**ERLEC1 Endoplasmic reticulum lectin 1 in Canis lupus [A0A5F4CAW0]**

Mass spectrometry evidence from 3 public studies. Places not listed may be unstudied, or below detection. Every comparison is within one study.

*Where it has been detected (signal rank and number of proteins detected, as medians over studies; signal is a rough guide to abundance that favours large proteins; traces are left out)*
mammary tumor: rank 1300 of 2000 (1 study)
endothelial colony-forming cells: rank 3500 of 7200 (1 study)

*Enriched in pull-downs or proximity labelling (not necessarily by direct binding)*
anti-GFP pull-downs from MDCK-C7 cells expressing tagged human claudins or GFP | claudin 14 pull-down vs GFP alone | 2.2x (n=4)